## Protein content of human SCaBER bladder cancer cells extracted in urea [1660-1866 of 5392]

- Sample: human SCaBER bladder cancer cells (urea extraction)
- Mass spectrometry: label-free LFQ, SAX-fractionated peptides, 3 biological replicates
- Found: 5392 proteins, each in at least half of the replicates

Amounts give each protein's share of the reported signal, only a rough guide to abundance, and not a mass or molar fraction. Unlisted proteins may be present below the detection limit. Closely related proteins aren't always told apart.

1660. OSBPL2, Oxysterol-binding protein-related protein 2 [Q9H1P3]: 62 ppm
1661. EMC7, Endoplasmic reticulum membrane protein complex subunit 7 [Q9NPA0]: 62 ppm
1662. ATP6V0D1, V-type proton ATPase subunit d 1 [P61421]: 62 ppm
1663. ARHGEF17, Rho guanine nucleotide exchange factor 17 [Q96PE2]: 62 ppm
1664. PTK7, Inactive tyrosine-protein kinase 7 [Q13308]: 62 ppm
1665. FUT8, Alpha-(1,6)-fucosyltransferase [Q9BYC5]: 62 ppm
1666. PDIA5, Protein disulfide-isomerase A5 [Q14554]: 62 ppm
1667. PUS7, Pseudouridylate synthase 7 homolog [Q96PZ0]: 62 ppm
1668. PRCP, Lysosomal Pro-X carboxypeptidase [P42785]: 62 ppm
1669. RPRD2, Regulation of nuclear pre-mRNA domain-containing protein 2 [Q5VT52]: 62 ppm
1670. PIK3R4, Phosphoinositide 3-kinase regulatory subunit 4 [Q99570]: 62 ppm
1671. SNRPG/SNRPGP15, Small nuclear ribonucleoprotein G [P62308]: 62 ppm
1672. EPB41L1, Band 4.1-like protein 1 [Q9H4G0]: 62 ppm
1673. NAF1, H/ACA ribonucleoprotein complex non-core subunit NAF1 [Q96HR8]: 62 ppm
1674. AK4, Adenylate kinase 4, mitochondrial [P27144]: 62 ppm
1675. SEC23IP, SEC23-interacting protein [Q9Y6Y8]: 62 ppm
1676. CAP2, Adenylyl cyclase-associated protein 2 [P40123]: 62 ppm
1677. AARSD1, Alanyl-tRNA editing protein Aarsd1 [Q9BTE6]: 62 ppm
1678. SRPK1, SRSF protein kinase 1 [Q96SB4]: 62 ppm
1679. CMTR1, Cap-specific mRNA (nucleoside-2'-O-)-methyltransferase 1 [Q8N1G2]: 62 ppm
1680. P4HA2, Prolyl 4-hydroxylase subunit alpha-2 [O15460]: 62 ppm
1681. NUBP1, Cytosolic Fe-S cluster assembly factor NUBP1 [P53384]: 62 ppm
1682. TMEM214, Transmembrane protein 214 [Q6NUQ4]: 61 ppm
1683. MYG1, MYG1 exonuclease [Q9HB07]: 61 ppm
1684. UBR5, E3 ubiquitin-protein ligase UBR5 [O95071]: 61 ppm
1685. ITCH, E3 ubiquitin-protein ligase Itchy homolog [Q96J02]: 61 ppm
1686. YTHDF3, YTH domain-containing family protein 3 [Q7Z739]: 61 ppm
1687. IGF2R, Cation-independent mannose-6-phosphate receptor [P11717]: 61 ppm
1688. WASL, Actin nucleation-promoting factor WASL [O00401]: 61 ppm
1689. LUC7L3, Luc7-like protein 3 [O95232]: 61 ppm
1690. JMJD1C, Probable JmjC domain-containing histone demethylation protein 2C [Q15652]: 61 ppm
1691. COMMD2, COMM domain-containing protein 2 [Q86X83]: 61 ppm
1692. LSG1, Large subunit GTPase 1 homolog [Q9H089]: 61 ppm
1693. SEC16A, Protein transport protein Sec16A [O15027]: 61 ppm
1694. CDKAL1, Threonylcarbamoyladenosine tRNA methylthiotransferase [Q5VV42]: 61 ppm
1695. GEMIN4, Gem-associated protein 4 [P57678]: 61 ppm
1696. GAR1, H/ACA ribonucleoprotein complex subunit 1 [Q9NY12]: 61 ppm
1697. SRPRA, Signal recognition particle receptor subunit alpha [P08240]: 61 ppm
1698. PRPF40A, Pre-mRNA-processing factor 40 homolog A [O75400]: 61 ppm
1699. BAIAP2L1, BAR/IMD domain-containing adapter protein 2-like 1 [Q9UHR4]: 61 ppm
1700. MCAM, Cell surface glycoprotein MUC18 [P43121]: 60 ppm
1701. AFAP1L2, Actin filament-associated protein 1-like 2 [Q8N4X5]: 60 ppm
1702. CLPX, ATP-dependent clpX-like chaperone, mitochondrial [O76031]: 60 ppm
1703. SPCS2, Signal peptidase complex subunit 2 [Q15005]: 60 ppm
1704. DHCR24, Delta(24)-sterol reductase [Q15392]: 60 ppm
1705. UTP20, Small subunit processome component 20 homolog [O75691]: 60 ppm
1706. ABHD11, sn-1-specific diacylglycerol lipase ABHD11 [Q8NFV4]: 60 ppm
1707. TBCD, Tubulin-specific chaperone D [Q9BTW9]: 60 ppm
1708. DDX60, Probable ATP-dependent RNA helicase DDX60 [Q8IY21]: 60 ppm
1709. POLR3E, DNA-directed RNA polymerase III subunit RPC5 [Q9NVU0]: 60 ppm
1710. GPN1, GPN-loop GTPase 1 [Q9HCN4]: 59 ppm
1711. CUL2, Cullin-2 [Q13617]: 59 ppm
1712. ARHGEF16, Rho guanine nucleotide exchange factor 16 [Q5VV41]: 59 ppm
1713. GSN, Gelsolin [P06396]: 59 ppm
1714. ABHD12, Lysophosphatidylserine lipase ABHD12 [Q8N2K0]: 59 ppm
1715. EXOC5, Exocyst complex component 5 [O00471]: 59 ppm
1716. DHX16, Pre-mRNA-splicing factor ATP-dependent RNA helicase DHX16 [O60231]: 59 ppm
1717. THOC6, THO complex subunit 6 [Q86W42]: 59 ppm
1718. SRSF7, Serine/arginine-rich splicing factor 7 [Q16629]: 59 ppm
1719. GALNT3, Polypeptide N-acetylgalactosaminyltransferase 3 [Q14435]: 59 ppm
1720. SWAP70, Switch-associated protein 70 [Q9UH65]: 59 ppm
1721. THUMPD1, THUMP domain-containing protein 1 [Q9NXG2]: 59 ppm
1722. CSTF3, Cleavage stimulation factor subunit 3 [Q12996]: 59 ppm
1723. DRG1, Developmentally-regulated GTP-binding protein 1 [Q9Y295]: 59 ppm
1724. PDCL3, Phosducin-like protein 3 [Q9H2J4]: 59 ppm
1725. DIMT1, Dimethyladenosine transferase [Q9UNQ2]: 58 ppm
1726. TBL2, Transducin beta-like protein 2 [Q9Y4P3]: 58 ppm
1727. DDAH1, N(G),N(G)-dimethylarginine dimethylaminohydrolase 1 [O94760]: 58 ppm
1728. NUP98, Nuclear pore complex protein Nup98-Nup96 [P52948]: 58 ppm
1729. TRMT112, Multifunctional methyltransferase subunit TRM112-like protein [Q9UI30]: 58 ppm
1730. MB21D2, Nucleotidyltransferase MB21D2 [Q8IYB1]: 58 ppm
1731. COPG2, Coatomer subunit gamma-2 [Q9UBF2]: 58 ppm
1732. RBM25, RNA-binding protein 25 [P49756]: 58 ppm
1733. ADGRE5, Adhesion G protein-coupled receptor E5 [P48960]: 58 ppm
1734. TONSL, Tonsoku-like protein [Q96HA7]: 58 ppm
1735. TNKS1BP1, 182 kDa tankyrase-1-binding protein [Q9C0C2]: 58 ppm
1736. QTRT2, Queuine tRNA-ribosyltransferase accessory subunit 2 [Q9H974]: 58 ppm
1737. LAMA5, Laminin subunit alpha-5 [O15230]: 58 ppm
1738. C4A/C4B, Complement C4-A [P0C0L4]: 57 ppm
1739. PANX1, Pannexin-1 [Q96RD7]: 57 ppm
1740. XAB2, Pre-mRNA-splicing factor SYF1 [Q9HCS7]: 57 ppm
1741. MSH2, DNA mismatch repair protein Msh2 [P43246]: 57 ppm
1742. IFI35, Interferon-induced 35 kDa protein [P80217]: 57 ppm
1743. NKRF, NF-kappa-B-repressing factor [O15226]: 57 ppm
1744. CNBP, CCHC-type zinc finger nucleic acid binding protein [P62633]: 57 ppm
1745. XPO4, Exportin-4 [Q9C0E2]: 57 ppm
1746. IVD, Isovaleryl-CoA dehydrogenase, mitochondrial [P26440]: 57 ppm
1747. NOL11, Nucleolar protein 11 [Q9H8H0]: 57 ppm
1748. INPP4B, Inositol polyphosphate 4-phosphatase type II [O15327]: 57 ppm
1749. NDUFS3, NADH dehydrogenase [ubiquinone] iron-sulfur protein 3, mitochondrial [O75489]: 57 ppm
1750. CARS1, Cysteine--tRNA ligase, cytoplasmic [P49589]: 57 ppm
1751. EXOC4, Exocyst complex component 4 [Q96A65]: 57 ppm
1752. MYO9B, Unconventional myosin-IXb [Q13459]: 57 ppm
1753. TOP2A, DNA topoisomerase 2-alpha [P11388]: 57 ppm
1754. INTS14, Integrator complex subunit 14 [Q96SY0]: 57 ppm
1755. TXNDC12, Thioredoxin domain-containing protein 12 [O95881]: 57 ppm
1756. L1RE1, LINE-1 retrotransposable element ORF1 protein [Q9UN81]: 57 ppm
1757. DICER1, Endoribonuclease Dicer [Q9UPY3]: 57 ppm
1758. IGBP1, Immunoglobulin-binding protein 1 [P78318]: 57 ppm
1759. TRIP12, E3 ubiquitin-protein ligase TRIP12 [Q14669]: 57 ppm
1760. BPNT2, Golgi-resident adenosine 3',5'-bisphosphate 3'-phosphatase [Q9NX62]: 56 ppm
1761. ANAPC1, Anaphase-promoting complex subunit 1 [Q9H1A4]: 56 ppm
1762. PPM1G, Protein phosphatase 1G [O15355]: 56 ppm
1763. HMOX2, Heme oxygenase 2 [P30519]: 56 ppm
1764. MRPS18A, Large ribosomal subunit protein mL66 [Q9NVS2]: 56 ppm
1765. GTF2F2, General transcription factor IIF subunit 2 [P13984]: 56 ppm
1766. MTA2, Metastasis-associated protein MTA2 [O94776]: 56 ppm
1767. NUBP2, Cytosolic Fe-S cluster assembly factor NUBP2 [Q9Y5Y2]: 56 ppm
1768. RIC8A, Chaperone Ric-8A [Q9NPQ8]: 56 ppm
1769. HNRNPLL, Heterogeneous nuclear ribonucleoprotein L-like [Q8WVV9]: 56 ppm
1770. TIMM8B, Mitochondrial import inner membrane translocase subunit Tim8 B [Q9Y5J9]: 56 ppm
1771. MMP1, Interstitial collagenase [P03956]: 56 ppm
1772. BCL2L13, Bcl-2-like protein 13 [Q9BXK5]: 56 ppm
1773. TM9SF4, Transmembrane 9 superfamily member 4 [Q92544]: 55 ppm
1774. PEX3, Peroxisomal biogenesis factor 3 [P56589]: 55 ppm
1775. POLR3A, DNA-directed RNA polymerase III subunit RPC1 [O14802]: 55 ppm
1776. RPS28, Small ribosomal subunit protein eS28 [P62857]: 55 ppm
1777. PTGS1, Prostaglandin G/H synthase 1 [P23219]: 55 ppm
1778. B4GALNT1, Beta-1,4 N-acetylgalactosaminyltransferase 1 [Q00973]: 55 ppm
1779. MFN2, Mitofusin-2 [O95140]: 55 ppm
1780. OCIAD2, OCIA domain-containing protein 2 [Q56VL3]: 55 ppm
1781. AKR1C3, Aldo-keto reductase family 1 member C3 [P42330]: 55 ppm
1782. COX5B, Cytochrome c oxidase subunit 5B, mitochondrial [P10606]: 55 ppm
1783. SNRPB2, U2 small nuclear ribonucleoprotein B'' [P08579]: 55 ppm
1784. BAZ1A, Bromodomain adjacent to zinc finger domain protein 1A [Q9NRL2]: 55 ppm
1785. TIMMDC1, Complex I assembly factor TIMMDC1, mitochondrial [Q9NPL8]: 55 ppm
1786. OSBPL1A, Oxysterol-binding protein-related protein 1 [Q9BXW6]: 54 ppm
1787. TRMT5, tRNA (guanine(37)-N(1))-methyltransferase [Q32P41]: 54 ppm
1788. RPP40, Ribonuclease P protein subunit p40 [O75818]: 54 ppm
1789. HNRNPH3, Heterogeneous nuclear ribonucleoprotein H3 [P31942]: 54 ppm
1790. ACOX1, Peroxisomal acyl-coenzyme A oxidase 1 [Q15067]: 54 ppm
1791. NCLN, BOS complex subunit NCLN [Q969V3]: 54 ppm
1792. CST3, Cystatin-C [P01034]: 54 ppm
1793. BAG3, BAG family molecular chaperone regulator 3 [O95817]: 54 ppm
1794. UBA7, Ubiquitin-like modifier-activating enzyme 7 [P41226]: 54 ppm
1795. HSPA6, Heat shock 70 kDa protein 6 [P17066]: 54 ppm
1796. POLE3, DNA polymerase epsilon subunit 3 [Q9NRF9]: 54 ppm
1797. PIGK, GPI-anchor transamidase [Q92643]: 54 ppm
1798. VPS4A, Vacuolar protein sorting-associated protein 4A [Q9UN37]: 54 ppm
1799. PDS5A, Sister chromatid cohesion protein PDS5 homolog A [Q29RF7]: 54 ppm
1800. ACTBL2, Beta-actin-like protein 2 [Q562R1]: 53 ppm
1801. COPZ1, Coatomer subunit zeta-1 [P61923]: 53 ppm
1802. SLC25A12, Electrogenic aspartate/glutamate antiporter SLC25A12, mitochondrial [O75746]: 53 ppm
1803. TTN, Titin [Q8WZ42]: 53 ppm
1804. IFIT5, Interferon-induced protein with tetratricopeptide repeats 5 [Q13325]: 53 ppm
1805. UNC13D, Protein unc-13 homolog D [Q70J99]: 53 ppm
1806. PFKM, ATP-dependent 6-phosphofructokinase, muscle type [P08237]: 53 ppm
1807. CTSL, Procathepsin L [P07711]: 53 ppm
1808. CDK1, Cyclin-dependent kinase 1 [P06493]: 53 ppm
1809. PRKAR2A, cAMP-dependent protein kinase type II-alpha regulatory subunit [P13861]: 53 ppm
1810. LIPA, Lysosomal acid lipase/cholesteryl ester hydrolase [P38571]: 53 ppm
1811. TRMT61A, tRNA (adenine(58)-N(1))-methyltransferase catalytic subunit TRMT61A [Q96FX7]: 53 ppm
1812. GNA11, Guanine nucleotide-binding protein subunit alpha-11 [P29992]: 52 ppm
1813. DBI, Acyl-CoA-binding protein [P07108]: 52 ppm
1814. TRIP11, Thyroid receptor-interacting protein 11 [Q15643]: 52 ppm
1815. PSMD10, 26S proteasome non-ATPase regulatory subunit 10 [O75832]: 52 ppm
1816. PDCD2L, Programmed cell death protein 2-like [Q9BRP1]: 52 ppm
1817. ERGIC1, Endoplasmic reticulum-Golgi intermediate compartment protein 1 [Q969X5]: 52 ppm
1818. LAMTOR1, Ragulator complex protein LAMTOR1 [Q6IAA8]: 52 ppm
1819. MGA, MAX gene-associated protein [Q8IWI9]: 52 ppm
1820. TRIP10, Cdc42-interacting protein 4 [Q15642]: 52 ppm
1821. SERPINB13, Serpin B13 [Q9UIV8]: 52 ppm
1822. HBS1L, HBS1-like protein [Q9Y450]: 52 ppm
1823. TRMT1, tRNA (guanine(26)-N(2))-dimethyltransferase [Q9NXH9]: 52 ppm
1824. ALDH3A2, Aldehyde dehydrogenase family 3 member A2 [P51648]: 52 ppm
1825. SPR, Sepiapterin reductase [P35270]: 52 ppm
1826. DIDO1, Death-inducer obliterator 1 [Q9BTC0]: 52 ppm
1827. NARS2, Asparaginyl-tRNA synthetase [Q96I59]: 52 ppm
1828. RPS6KA3, Ribosomal protein S6 kinase alpha-3 [P51812]: 52 ppm
1829. TBC1D23, TBC1 domain family member 23 [Q9NUY8]: 52 ppm
1830. TTK, Dual specificity protein kinase TTK [P33981]: 52 ppm
1831. STK26, Serine/threonine-protein kinase 26 [Q9P289]: 52 ppm
1832. OCIAD1, OCIA domain-containing protein 1 [Q9NX40]: 52 ppm
1833. OXSR1, Serine/threonine-protein kinase OSR1 [O95747]: 52 ppm
1834. STK39, STE20/SPS1-related proline-alanine-rich protein kinase [Q9UEW8]: 52 ppm
1835. STAT6, Signal transducer and activator of transcription 6 [P42226]: 51 ppm
1836. PPA2, Inorganic pyrophosphatase 2, mitochondrial [Q9H2U2]: 51 ppm
1837. NAA50, N-alpha-acetyltransferase 50 [Q9GZZ1]: 51 ppm
1838. PISD, Phosphatidylserine decarboxylase proenzyme, mitochondrial [Q9UG56]: 51 ppm
1839. DDX42, ATP-dependent RNA helicase DDX42 [Q86XP3]: 51 ppm
1840. ALDH2, Aldehyde dehydrogenase, mitochondrial [P05091]: 51 ppm
1841. RTKN, Rhotekin [Q9BST9]: 51 ppm
1842. LACTB2, Endoribonuclease LACTB2 [Q53H82]: 51 ppm
1843. KDM2A, Lysine-specific demethylase 2A [Q9Y2K7]: 51 ppm
1844. ARF4, ADP-ribosylation factor 4 [P18085]: 51 ppm
1845. NDC1, Nucleoporin NDC1 [Q9BTX1]: 51 ppm
1846. PCYT2, Ethanolamine-phosphate cytidylyltransferase [Q99447]: 51 ppm
1847. DDX31, ATP-dependent DNA helicase DDX31 [Q9H8H2]: 51 ppm
1848. PSMB8, Proteasome subunit beta type-8 [P28062]: 51 ppm
1849. CDC42BPB, Serine/threonine-protein kinase MRCK beta [Q9Y5S2]: 51 ppm
1850. UBE2L6, Ubiquitin/ISG15-conjugating enzyme E2 L6 [O14933]: 50 ppm
1851. QDPR, Dihydropteridine reductase [P09417]: 50 ppm
1852. BCAT1, Branched-chain-amino-acid aminotransferase, cytosolic [P54687]: 50 ppm
1853. UBE2G2, Ubiquitin-conjugating enzyme E2 G2 [P60604]: 50 ppm
1854. AHNAK2, Protein AHNAK2 [Q8IVF2]: 50 ppm
1855. LIMK2, LIM domain kinase 2 [P53671]: 50 ppm
1856. PACSIN2, Protein kinase C and casein kinase substrate in neurons protein 2 [Q9UNF0]: 50 ppm
1857. SUB1, Activated RNA polymerase II transcriptional coactivator p15 [P53999]: 50 ppm
1858. RAP2B, Ras-related protein Rap-2b [P61225]: 50 ppm
1859. PBK, Lymphokine-activated killer T-cell-originated protein kinase [Q96KB5]: 50 ppm
1860. UACA, Uveal autoantigen with coiled-coil domains and ankyrin repeats [Q9BZF9]: 50 ppm
1861. ZC3HC1, Zinc finger C3HC-type protein 1 [Q86WB0]: 50 ppm
1862. ASL, Argininosuccinate lyase [P04424]: 50 ppm
1863. FKBP9, Peptidyl-prolyl cis-trans isomerase FKBP9 [O95302]: 50 ppm
1864. MRPS35, Small ribosomal subunit protein mS35 [P82673]: 50 ppm
1865. LGALS3BP, Galectin-3-binding protein [Q08380]: 50 ppm
1866. DERA, Deoxyribose-phosphate aldolase [Q9Y315]: 50 ppm